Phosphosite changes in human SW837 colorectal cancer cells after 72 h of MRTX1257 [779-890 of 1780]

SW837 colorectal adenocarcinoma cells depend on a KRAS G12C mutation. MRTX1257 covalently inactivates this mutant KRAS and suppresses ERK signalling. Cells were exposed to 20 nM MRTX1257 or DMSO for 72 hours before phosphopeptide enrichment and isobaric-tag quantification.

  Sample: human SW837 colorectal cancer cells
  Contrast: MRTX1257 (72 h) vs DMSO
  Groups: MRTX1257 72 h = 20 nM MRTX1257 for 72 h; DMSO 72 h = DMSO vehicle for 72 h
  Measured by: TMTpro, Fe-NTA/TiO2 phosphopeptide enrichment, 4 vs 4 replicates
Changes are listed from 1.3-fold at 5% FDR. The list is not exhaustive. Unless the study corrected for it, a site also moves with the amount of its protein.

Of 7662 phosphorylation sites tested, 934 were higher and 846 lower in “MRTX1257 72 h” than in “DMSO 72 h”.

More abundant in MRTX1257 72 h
gene	site	protein_id	factor	q
SRRM1	S431	Q8IYB3	1.8×	0.006
SRRM1	S560	Q8IYB3	1.8×	0.007
SHROOM3	S913	Q8TF72	1.8×	0.007
MYO18A	S1998	Q92614	1.8×	0.01
NDRG1	T366	Q92597	1.8×	0.04
SRRM2	Y1820	Q9UQ35	1.8×	0.04
FAM83H	S9	Q6ZRV2	1.8×	0.009
RNF113A	S85	O15541	1.8×	0.006
TNKS1BP1	S498	Q9C0C2	1.8×	0.01
LIPE	S855	Q05469	1.8×	0.01
MORC2	S777	Q9Y6X9	1.8×	0.01
BUD13	T135	Q9BRD0	1.8×	0.03
EIF5	S389	P55010	1.8×	0.03
EPB41L1	S546	Q9H4G0	1.8×	0.05
TSC2	S1338	P49815	1.8×	0.006
PKP2	S154	Q99959	1.8×	0.009
EPS8L1	T553	Q8TE68	1.8×	0.006
TP53BP1	S1759	Q12888	1.8×	0.007
HDAC1	S421	Q13547	1.8×	0.01
HTATSF1	S624	O43719	1.8×	0.01
BUD13	S197	Q9BRD0	1.8×	0.005
C6orf132	S558	Q5T0Z8	1.8×	0.004
TP53BP1	S1426	Q12888	1.8×	0.005
TOR1AIP1	S79	Q5JTV8	1.8×	0.008
SRSF1	S199	Q07955	1.8×	0.03
EAPP	S111	Q56P03	1.8×	0.03
OSBP	S193	P22059	1.8×	0.02
SRRM2	S1552	Q9UQ35	1.8×	0.006
STXBP5	S782	Q5T5C0	1.8×	0.01
SRRM2	S2688	Q9UQ35	1.8×	0.009
TSC2	S1341	P49815	1.8×	0.02
VPS13D	T1761	Q5THJ4	1.8×	0.009
DDX23	T25	Q9BUQ8	1.8×	0.03
PCF11	S511	O94913	1.8×	0.005
ERMP1	S53	Q7Z2K6	1.8×	0.006
DDX23	S106	Q9BUQ8	1.8×	0.02
RBM12B	S250	Q8IXT5	1.8×	0.01
RBM15	S670	Q96T37	1.8×	0.02
C6orf132	S275	Q5T0Z8	1.8×	0.005
SRRM2	S1601	Q9UQ35	1.8×	0.009
SHANK2	S475	Q9UPX8	1.8×	0.006
EIF5	S390	P55010	1.8×	0.03
EPB41L1	S441	Q9H4G0	1.8×	0.01
SYT17	S88	Q9BSW7	1.8×	0.02
EVPL	S2025	Q92817	1.8×	0.005
EXOC1	S473	Q9NV70	1.8×	0.02
MAGI3	S1257	Q5TCQ9	1.8×	0.01
SARG	T535	Q9BW04	1.8×	0.05
BUD13	S391	Q9BRD0	1.8×	0.02
EPS8L2	S480	Q9H6S3	1.7×	0.006
CTNND1	S349	O60716	1.7×	0.03
RPS6KC1	S423	Q96S38	1.7×	0.02
GPATCH8	S1000	Q9UKJ3	1.7×	0.009
ZNF185	T513	O15231	1.7×	0.008
NOC2L	S672	Q9Y3T9	1.7×	0.007
TP53BP1	S1101	Q12888	1.7×	0.03

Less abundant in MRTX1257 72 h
symbol	residue	protein_id	factor	q
PPFIBP1	S636	Q86W92	1.6×	0.008
KIF15	S568	Q9NS87	1.6×	0.04
FOXM1	S522	Q08050	1.6×	0.03
ZNF609	S1055	O15014	1.6×	0.02
SNRPC	Y12	P09234	1.6×	0.007
NOLC1	T597	Q14978	1.6×	0.01
KIF23	S160	Q02241	1.6×	0.005
MAPK1	Y187	P28482	1.6×	0.02
MCMBP	S154	Q9BTE3	1.6×	0.008
PPFIBP1	S610	Q86W92	1.6×	0.01
SMARCA5	S66	O60264	1.6×	0.04
LMNA	S414	P02545	1.6×	0.006
GLCCI1	S223	Q86VQ1	1.6×	0.006
SMC4	S41	Q9NTJ3	1.6×	0.01
RPS27	S11	P42677	1.6×	0.01
PTDSS1	S442	P48651	1.6×	0.008
OSBPL8	T54	Q9BZF1	1.6×	0.006
TP53BP1	S771	Q12888	1.6×	0.02
MLF2	S238	Q15773	1.6×	0.01
PAK2	S2	Q13177	1.6×	0.02
NCAPH	S432	Q15003	1.6×	0.009
DBN1	S337	Q16643	1.6×	0.02
JPT2	T76	Q9H910	1.6×	0.008
SGTB	S299	Q96EQ0	1.6×	0.02
PCBP1	S231	Q15365	1.6×	0.04
IFIT3	S203	O14879	1.6×	0.009
ERCC6L	S1069	Q2NKX8	1.6×	0.008
CIT	S440	O14578	1.6×	0.005
FHOD1	S367	Q9Y613	1.6×	0.02
UBAP2L	S416	Q14157	1.6×	0.006
MAP4K5	S335	Q9Y4K4	1.6×	0.02
SLC35B2	S427	Q8TB61	1.6×	0.01
MKI67	T1841	P46013	1.6×	0.04
NCL	S67	P19338	1.6×	0.02
MAF1	S75	Q9H063	1.6×	0.03
RSL1D1	S427	O76021	1.6×	0.02
ADRM1	T217	Q16186	1.6×	0.01
U2SURP	S485	O15042	1.6×	0.02
ZNF609	T1057	O15014	1.6×	0.02
ATXN7L3	S131	Q14CW9	1.6×	0.01
PRPF3	S133	O43395	1.6×	0.02
SFPQ	S275	P23246	1.5×	0.02
AHCTF1	S1533	Q8WYP5	1.5×	0.04
SF3B1	S488	O75533	1.5×	0.005
ADNP	S409	Q9H2P0	1.5×	0.007
EHBP1	T694	Q8NDI1	1.5×	0.02
NOLC1	S563	Q14978	1.5×	0.02
ERCC6L	Y949	Q2NKX8	1.5×	0.007
POLR2M	S270	P0CAP2	1.5×	0.02
AKAP10	S281	O43572	1.5×	0.03
CDC20	T106	Q12834	1.5×	0.008
EIF3F	S258	O00303	1.5×	0.006
YBX1	S165	P67809	1.5×	0.006
TCOF1	T914	Q13428	1.5×	0.02
BCLAF1	S512	Q9NYF8	1.5×	0.04
RIF1	S782	Q5UIP0	1.5×	0.01